**HEME1 (Uroporphyrinogen decarboxylase 1, chloroplastic), Arabidopsis thaliana**

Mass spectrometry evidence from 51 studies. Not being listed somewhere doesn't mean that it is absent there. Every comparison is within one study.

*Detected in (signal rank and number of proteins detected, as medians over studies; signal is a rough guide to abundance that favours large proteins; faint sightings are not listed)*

- shoot | #700 of 4400 (5 studies, 600 to 2000)
- leaf | #610 of 2600 (13 studies, middle half 470 to 1100)
- whole plant | #820 of 4600 (5 studies, 640 to 980)
- rosette | #620 of 2500 (5 studies, 280 to 740)
- seedling | #830 of 3800 (19 studies, middle half 650 to 1200)
- leaf epidermis | #1300 of 3700 (1 study)
- leaf epidermis (Arabidopsis thaliana with Fusarium graminearum) | #1700 of 3600 (1 study)
- seedling (Arabidopsis thaliana with Actinacidiphila cocklensis) | #1400 of 2400 (1 study)
- seedling (Arabidopsis thaliana with Actinacidiphila bryophytorum) | #1600 of 2400 (1 study)
- seed | #4200 of 7800 (1 study)
- root | #4300 of 7100 (2 studies, 3600 to 5000)

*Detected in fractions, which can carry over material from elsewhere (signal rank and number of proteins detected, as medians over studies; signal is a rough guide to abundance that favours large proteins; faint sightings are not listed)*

- leaf, apoplastic fluid | #290 of 1300 (1 study)
- cotyledon, soluble fraction | #380 of 1800 (1 study)
- leaf apoplast, apoplastic fluid | #390 of 1800 (1 study)
- leaf apoplast, apoplastic fluid (Arabidopsis thaliana with Albugo laibachii) | #600 of 2000 (1 study)

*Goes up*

- 10 mM KNO3 vs 1 mM KNO3, in Col-0 wild type [roots of 11-day-old Arabidopsis thaliana seedlings]: 1.8x (n=4)
- 8 h white light vs 0 h (etiolated) [whole seedlings of Arabidopsis thaliana Col-0 grown 3 days in the dark]: 1.6x (n=3)
- 24 h white light vs 0 h (etiolated) [whole seedlings of Arabidopsis thaliana Col-0 grown 3 days in the dark]: 3.8x (n=3)
- 48 h white light vs 0 h (etiolated) [whole seedlings of Arabidopsis thaliana Col-0 grown 3 days in the dark]: 5.3x (n=3)
- 72 h white light vs 0 h (etiolated) [whole seedlings of Arabidopsis thaliana Col-0 grown 3 days in the dark]: 5.2x (n=3)
- 96 h white light vs 0 h (etiolated) [whole seedlings of Arabidopsis thaliana Col-0 grown 3 days in the dark]: 4.6x (n=3)

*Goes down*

- 8 h high light vs normal light [leaves of 5-week-old Arabidopsis thaliana Col-0 plants]: 1.6x (n=4)
- Cvi-0 vs Col-0, imbibed seeds, monosomal fraction [seeds of Arabidopsis thaliana accession Cvi-0 vs seeds of Arabidopsis thaliana accession Col-0]: 2.1x (n=3)
- bpg2 mutant with heterozygous uS10c deletion vs wild type [3-day-old Arabidopsis thaliana seedlings]: 2.4x (n=3)
- 150 mM NaCl for 2 days vs untreated, in Col-0 [seedlings of Arabidopsis thaliana Col-0]: 1.9x (n=3)
- rof1 rof2 double mutant vs wild type, both at 22 °C [rof1 rof2 double mutant Arabidopsis thaliana seedlings vs wild-type Arabidopsis thaliana seedlings]: 2.4x (n=3)
- lincomycin vs untreated, in Col-0 [6-day-old Arabidopsis thaliana Col-0 seedlings]: 12x (n=3)
- lincomycin vs untreated, in gun1-102 mutant [6-day-old Arabidopsis thaliana gun1-102 mutant seedlings]: 12x (n=3)
- var1-1 mutant vs wild type, under cold stress at 12 °C [whole Arabidopsis thaliana plants]: 2.2x (n=3)
- nitrogen starvation vs control with nitrogen [Arabidopsis thaliana Col-0 plants]: 2.5x (n=4)
- nitrogen starvation vs control with nitrogen, in atg5 knockout [Arabidopsis thaliana plants]: 5.6x (n=4)
- nitrogen starvation vs control with nitrogen, in atg7 knockout [Arabidopsis thaliana plants]: 5.4x (n=4)
- nitrogen starvation vs control with nitrogen, in atg8 nine-gene mutant [Arabidopsis thaliana plants]: 4.3x (n=4)